LDBPK_240780, Malic enzyme, Leishmania donovani [E9BGU0]

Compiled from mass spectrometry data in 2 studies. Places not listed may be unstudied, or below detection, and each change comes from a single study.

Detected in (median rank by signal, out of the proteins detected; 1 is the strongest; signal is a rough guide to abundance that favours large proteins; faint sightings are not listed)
cultured cells  no. 430 of 5800 (2 studies, 250 to 620)
axenic amastigotes  no. 1600 of 2500 (1 study)

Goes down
Leishmania donovani spermidine synthase deletion (del-spdsyn) promastigotes | 24 h spermidine starvation vs spermidine-supplemented 0 h | 1.5-fold (n=3)
Leishmania donovani spermidine synthase deletion (del-spdsyn) promastigotes | 48 h spermidine starvation vs spermidine-supplemented 0 h | 1.6-fold (n=3)